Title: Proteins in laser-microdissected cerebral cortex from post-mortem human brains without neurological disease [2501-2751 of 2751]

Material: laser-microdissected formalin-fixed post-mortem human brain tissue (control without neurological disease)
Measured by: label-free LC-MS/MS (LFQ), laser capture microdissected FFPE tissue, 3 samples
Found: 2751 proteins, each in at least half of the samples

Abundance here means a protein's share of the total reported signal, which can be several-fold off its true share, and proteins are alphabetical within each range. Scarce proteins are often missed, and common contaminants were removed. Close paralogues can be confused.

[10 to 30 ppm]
Long-chain-fatty-acid--CoA ligase 1 (ACSL1)
Long-chain-fatty-acid--CoA ligase 4 (ACSL4)
Acyl-CoA synthetase short-chain family member 3, mitochondrial (ACSS3)
Adenylate cyclase type 1 (ADCY1)
Adhesion G protein-coupled receptor L3 (ADGRL3)
Aldo-keto reductase family 1 member D1 (AKR1D1)
Aldo-keto reductase family 7 member A3 (AKR7A3)
N-acetylglucosamine-6-phosphate deacetylase (AMDHD2)
Alpha-amylase 1A (AMY1A/AMY1C/AMY1B/…)
Annexin A3 (ANXA3)
Annexin A4 (ANXA4)
Apoptosis inhibitor 5 (API5)
Brefeldin A-inhibited guanine nucleotide-exchange protein 2 (ARFGEF2/ARFGEF1)
Splicing regulator ARVCF (ARVCF)
Aspartoacylase (ASPA)
Astrotactin-1 (ASTN1)
Phospholipid-transporting ATPase IB (ATP8A2)
Ataxin-2-like protein (ATXN2L)
Barrier-to-autointegration factor (BANF1)
Mitochondrial chaperone BCS1 (BCS1L)
BTB/POZ domain-containing protein 8 (BTBD8)
eIF5-mimic protein 2 (BZW1)
Protein C10 (C12orf57)
Uncharacterized protein C1orf198 (C1orf198)
Carbonic anhydrase 14 (CA14)
Carbonic anhydrase-related protein (CA8)
Voltage-dependent R-type calcium channel subunit alpha-1E (CACNA1E)
Calbindin (CALB1)
Calmodulin-regulated spectrin-associated protein 2 (CAMSAP2)
Coiled-coil domain-containing protein 177 (CCDC177)
CD81 antigen (CD81)
CDK5 regulatory subunit-associated protein 3 (CDK5RAP3)
Ceramide synthase 1 (CERS1)
Charged multivesicular body protein 3 (CHMP3)
Cysteine and histidine-rich domain-containing protein 1 (CHORDC1)
H(+)/Cl(-) exchange transporter 6 (CLCN6)
Coatomer subunit zeta-1 (COPZ1)
Palmitoyl thioesterase CPT1C (CPT1C)
Carnitine O-palmitoyltransferase 2, mitochondrial (CPT2)
Tyrosine-protein kinase CSK (CSK)
Cullin-4B (CUL4B/CUL4A)
Cytochrome b5 (CYB5A)
Cholesterol 24-hydroxylase (CYP46A1)
Disheveled-associated activator of morphogenesis 2 (DAAM2)
Aspartate--tRNA ligase, mitochondrial (DARS2)
Dynactin subunit 5 (DCTN5)
Protein DDI1 homolog 2 (DDI2)
Diacylglycerol kinase theta (DGKQ)
Dehydrogenase/reductase SDR family member 11 (DHRS11)
Dedicator of cytokinesis protein 9 (DOCK9)
Enhancer of mRNA-decapping protein 4 (EDC4)
Epidermal growth factor receptor (EGFR)
Eukaryotic translation initiation factor 1 (EIF1/EIF1B)
Interferon-induced, double-stranded RNA-activated protein kinase (EIF2AK2)
Eukaryotic translation initiation factor 3 subunit D (EIF3D)
Eukaryotic translation initiation factor 3 subunit E (EIF3E)
Eukaryotic translation initiation factor 3 subunit J (EIF3J)
Epsin-2 (EPN2)
Endoplasmic reticulum metallopeptidase 1 (ERMP1)
Exocyst complex component 5 (EXOC5)
F-box/LRR-repeat protein 18 (FBXL18)
Protein flightless-1 homolog (FLII)
Fibronectin (FN1)
Protein farnesyltransferase/geranylgeranyltransferase type-1 subunit alpha (FNTA)
Lysosomal alpha-glucosidase (GAA)
Guanidinoacetate N-methyltransferase (GAMT)
Lysophospholipase D GDPD1 (GDPD1)
Glucose-fructose oxidoreductase domain-containing protein 1 (GFOD1)
PDZ domain-containing protein GIPC1 (GIPC1)
Glutamate receptor 1 (GRIA1)
HBS1-like protein (HBS1L)
Host cell factor 1 (HCFC1)
Guanosine-3',5'-bis(diphosphate) 3'-pyrophosphohydrolase MESH1 (HDDC3)
Beta-hexosaminidase subunit beta (HEXB)
Huntingtin-interacting protein 1 (HIP1)
High mobility group protein HMG-I/HMG-Y (HMGA1)
Heterogeneous nuclear ribonucleoprotein F (HNRNPF)
Hsp70-binding protein 1 (HSPBP1)
Intraflagellar transport protein 27 homolog (IFT27)
Protein turtle homolog B (IGSF9B)
2-hydroxyacyl-CoA lyase 2 (ILVBL)
Iron-sulfur cluster assembly 2 homolog, mitochondrial (ISCA2)
Iron-sulfur cluster assembly enzyme ISCU (ISCU)
Integrin alpha-6 (ITGA6)
Integrin beta-1 (ITGB1)
Kalirin (KALRN)
Laminin subunit alpha-5 (LAMA5)
Laminin subunit gamma-3 (LAMC3)
Plastin-2 (LCP1)
Galectin-7 (LGALS7)
Leucine-rich repeat LGI family member 3 (LGI3)
Lysophospholipid acyltransferase 5 (LPCAT3)
Lanosterol synthase (LSS)
Ly-6/neurotoxin-like protein 1 (LYNX1)
Membrane-associated guanylate kinase, WW and PDZ domain-containing protein 2 (MAGI2)
Muscleblind-like protein 1 (MBNL1)
Major facilitator superfamily domain-containing protein 6 (MFSD6)
Microsomal glutathione S-transferase 1 (MGST1)
MOB kinase activator 2 (MOB2)
Protein MON2 homolog (MON2)
DBH-like monooxygenase protein 1 (MOXD1)
Large ribosomal subunit protein mL38 (MRPL38)
Small ribosomal subunit protein mS23 (MRPS23)
Small ribosomal subunit protein mS34 (MRPS34)
Myotubularin-related protein 12 (MTMR12)
Maturin (MTURN)
Major vault protein (MVP)
Unconventional myosin-VI (MYO6)
Cytoplasmic protein NCK2 (NCK2)
Ninjurin-2 (NINJ2)
Neuroligin-3 (NLGN3)
5'(3')-deoxyribonucleotidase, cytosolic type (NT5C)
Diphosphoinositol polyphosphate phosphohydrolase NUDT4B (NUDT4B/NUDT4/NUDT11/…)
Deubiquitinase OTUD6B (OTUD6B)
Polyadenylate-binding protein-interacting protein 1 (PAIP1)
Protocadherin-7 (PCDH7)
Neuroendocrine convertase 1 (PCSK1)
[Pyruvate dehydrogenase (acetyl-transferring)] kinase isozyme 1, mitochondrial (PDK1)
Peroxisomal membrane protein 11B (PEX11B)
Phosphopentomutase (PGM2)
Phosphoinositide 3-kinase regulatory subunit 4 (PIK3R4)
Cytoplasmic phosphatidylinositol transfer protein 1 (PITPNC1)
Membrane-associated phosphatidylinositol transfer protein 1 (PITPNM1)
Plakophilin-1 (PKP1)
1-phosphatidylinositol 4,5-bisphosphate phosphodiesterase gamma-1 (PLCG1)
Inactive phospholipase C-like protein 2 (PLCL2)
Amidophosphoribosyltransferase (PPAT)
Peptidyl-prolyl cis-trans isomerase H (PPIH)
Protein phosphatase 1 regulatory subunit 12A (PPP1R12A)
Phosphatidylinositol 3,4,5-trisphosphate-dependent Rac exchanger 1 protein (PREX1)
Proline dehydrogenase 1, mitochondrial (PRODH)
Exopolyphosphatase PRUNE1 (PRUNE1)
Proteasome subunit beta type-9 (PSMB9)
Proteasome activator complex subunit 1 (PSME1)
Queuosine 5'-phosphate N-glycosylase/hydrolase (QNG1)
R3H domain-containing protein 2 (R3HDM2)
Ras-related protein Rab-6D (RAB6D)
Ran-binding protein 9 (RANBP9)
RNA-binding protein 39 (RBM39)
Regulating synaptic membrane exocytosis protein 3 (RIMS3)
Retinaldehyde-binding protein 1 (RLBP1)
Required for meiotic nuclear division protein 1 homolog (RMND1)
Aminopeptidase B (RNPEP)
Ras-related protein R-Ras (RRAS)
Retrotransposon Gag-like protein 8B (RTL8B/RTL8A)
Protein S100-A16 (S100A16)
SUMO-activating enzyme subunit 1 (SAE1)
Stearoyl-CoA desaturase 5 (SCD5)
Nucleoporin SEH1 (SEH1L)
Septin-10 (SEPTIN10)
Plasma protease C1 inhibitor (SERPING1)
SEC14 domain and spectrin repeat-containing protein 1 (SESTD1)
SH3 domain-containing kinase-binding protein 1 (SH3KBP1)
NAD-dependent protein deacetylase sirtuin-3, mitochondrial (SIRT3)
Superkiller complex protein 8 (SKIC8)
Tricarboxylate transport protein, mitochondrial (SLC25A1)
Mitochondrial uncoupling protein 4 (SLC25A27)
Long-chain fatty acid transport protein 1 (SLC27A1)
Sorting nexin-9 (SNX9)
Sphingosine kinase 2 (SPHK2)
Spondin-1 (SPON1)
Signal transducer and activator of transcription 3 (STAT3)
Serine/threonine-protein kinase 38-like (STK38L)
STE20-related kinase adapter protein alpha (STRADA)
Succinate--CoA ligase [GDP-forming] subunit beta, mitochondrial (SUCLG2)
Sulfotransferase 1A1 (SULT1A1/SULT1A2)
Transforming acidic coiled-coil-containing protein 1 (TACC1)
Transforming growth factor-beta receptor-associated protein 1 (TGFBRAP1)
Rho guanine nucleotide exchange factor TIAM2 (TIAM2)
Tight junction protein 2 (TJP2)
Torsin-1A-interacting protein 1 (TOR1AIP1)
Trafficking protein particle complex subunit 14 (TRAPPC14)
E3 ubiquitin-protein ligase TRIM32 (TRIM32)
E3 ubiquitin-protein ligase TRIM36 (TRIM36)
Translin-associated protein X (TSNAX)
Tubulin--tyrosine ligase-like protein 12 (TTLL12)
Transthyretin (TTR)
Utrophin (UTRN)
Vesicle-associated membrane protein 3 (VAMP3)
Vacuolar protein sorting-associated protein 26C (VPS26C)
Vacuolar protein sorting-associated protein 53 homolog (VPS53)
von Willebrand factor A domain-containing protein 8 (VWA8)
WASH complex subunit 5 (WASHC5)

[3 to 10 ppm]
Adenylate cyclase type 8 (ADCY8)
AKT-interacting protein (AKTIP)
Anoctamin-6 (ANO6)
Arylsulfatase A (ARSA)
Cysteine protease ATG4B (ATG4B)
Caldesmon (CALD1)
Coiled-coil and C2 domain-containing protein 1A (CC2D1A)
Coiled-coil domain-containing protein 127 (CCDC127)
Cdc42 effector protein 1 (CDC42EP1)
Charged multivesicular body protein 1a (CHMP1A)
Charged multivesicular body protein 4a (CHMP4A)
Chloride intracellular channel protein 1 (CLIC1)
Contactin-associated protein-like 5 (CNTNAP5/CNTNAP3B/CNTNAP4)
Collagen alpha-3(VI) chain (COL6A3)
Carboxypeptidase M (CPM)
Carboxypeptidase Q (CPQ)
Cathepsin Z (CTSZ)
NADH-cytochrome b5 reductase 2 (CYB5R2)
H/ACA ribonucleoprotein complex subunit DKC1 (DKC1)
Epidermal growth factor receptor substrate 15 (EPS15)
Fatty-acid amide hydrolase 1 (FAAH)
L-fucose kinase (FCSK)
Filamin-B (FLNB)
Glutamate carboxypeptidase 2 (FOLH1/FOLH1B)
Glutamate--cysteine ligase regulatory subunit (GCLM)
Glutathione S-transferase theta-2B (GSTT2B/GSTT2)
General transcription factor II-I (GTF2I)
Heme-binding protein 2 (HEBP2)
High mobility group protein B2 (HMGB2)
Heat shock protein beta-8 (HSPB8)
Intercellular adhesion molecule 1 (ICAM1)
Immunoglobulin kappa variable 2-29 (IGKV2-29/IGKV2D-26/IGKV2D-29)
Scaffold protein ILK (ILK)
Integrin beta-4 (ITGB4)
Inter-alpha-trypsin inhibitor heavy chain H4 (ITIH4)
Potassium voltage-gated channel subfamily A member 6 (KCNA6)
Volume-regulated anion channel subunit LRRC8A (LRRC8A)
Myotubularin (MTM1)
Myotubularin-related protein 10 (MTMR10)
Myosin-14 (MYH14)
Protein arginine methyltransferase NDUFAF7, mitochondrial (NDUFAF7)
OTU domain-containing protein 7B (OTUD7B)
Palladin (PALLD)
Phosphoenolpyruvate carboxykinase [GTP], mitochondrial (PCK2)
Phosphorylase b kinase regulatory subunit alpha, skeletal muscle isoform (PHKA1)
Phospholipase A-2-activating protein (PLAA)
Perilipin-3 (PLIN3)
Plexin-B1 (PLXNB1)
Paraneoplastic antigen-like protein 8B (PNMA8B)
PH and SEC7 domain-containing protein 2 (PSD2)
Parvalbumin alpha (PVALB)
Ran-binding protein 6 (RANBP6)
Regulator of G-protein signaling 20 (RGS20)
Protein S100-A10 (S100A10)
Sodium channel protein type 8 subunit alpha (SCN8A)
Serine dehydratase-like (SDSL)
Antithrombin-III (SERPINC1)
Splicing factor 3A subunit 3 (SF3A3)
Serine hydroxymethyltransferase, cytosolic (SHMT1)
Sphingomyelin phosphodiesterase 3 (SMPD3)
Submaxillary gland androgen-regulated protein 3B (SMR3B)
Transgelin (TAGLN)
Tectonin beta-propeller repeat-containing protein 1 (TECPR1)
Splicing factor U2AF 26 kDa subunit (U2AF1L4)
UDP-N-acetylhexosamine pyrophosphorylase-like protein 1 (UAP1L1)
Ubiquitin-protein ligase E3C (UBE3C)

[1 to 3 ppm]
Conserved oligomeric Golgi complex subunit 5 (COG5)
Immunoglobulin heavy constant mu (IGHM)